# Map4k5 – Mitogen-activated protein kinase kinase kinase kinase in Rattus norvegicus

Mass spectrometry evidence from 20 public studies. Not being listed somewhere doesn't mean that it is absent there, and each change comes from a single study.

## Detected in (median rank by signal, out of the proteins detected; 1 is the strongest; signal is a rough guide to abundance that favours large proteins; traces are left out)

• cultured neuronal cells: no. 1700 of 6300 (1 study)
• frontal cortex: no. 2600 of 6700 (1 study)
• spinal cord: no. 2800 of 6900 (2 studies, 1600 to 3900)
• hippocampus: no. 3100 of 8000 (3 studies, 3000 to 4900)
• cardiomyocytes: no. 2700 of 5500 (1 study)
• left atrium: no. 2900 of 5600 (1 study)
• submandibular gland: no. 2700 of 4700 (1 study)
• right atrium: no. 3300 of 5700 (1 study)
• left ventricle: no. 3300 of 5400 (1 study)
• neurointermediate lobe of pituitary: no. 3800 of 7300 (2 studies, 2900 to 4700)
• heart primordium: no. 3800 of 7200 (1 study)
• heart: no. 3700 of 6700 (1 study)
• bone marrow mesenchymal stromal cells: no. 3900 of 7300 (1 study)
• primitive heart tube: no. 3900 of 7100 (1 study)
• right ventricle: no. 3500 of 5300 (1 study)
• kidney: no. 4500 of 7600 (2 studies, 3600 to 5400)
• INS-1E cells: no. 6700 of 10000 (1 study)

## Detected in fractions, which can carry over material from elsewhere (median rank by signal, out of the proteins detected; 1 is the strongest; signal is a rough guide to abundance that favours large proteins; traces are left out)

• L6 myoblasts, membranes: no. 1800 of 6200 (1 study)

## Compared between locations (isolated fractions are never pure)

• Rattus norvegicus INS-1E cells; cytoplasm vs total lysate: 1.9-fold higher (n=3)

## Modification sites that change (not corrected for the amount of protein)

• S304 phosphorylation (D3ZHL6): differentiated rat L6 myotubes; hyperosmotic stress vs untreated: 1.7-fold higher (n=3)
• S335 phosphorylation (D3ZHL6): differentiated rat L6 myotubes; DNP vs untreated: 1.7-fold higher (n=4)
• S335 phosphorylation (D3ZHL6): differentiated rat L6 myotubes; aripiprazole vs untreated: 1.9-fold higher (n=4)
• S400 phosphorylation (D3ZHL6): differentiated rat L6 myotubes; hyperosmotic stress vs untreated: 1.6-fold higher (n=3)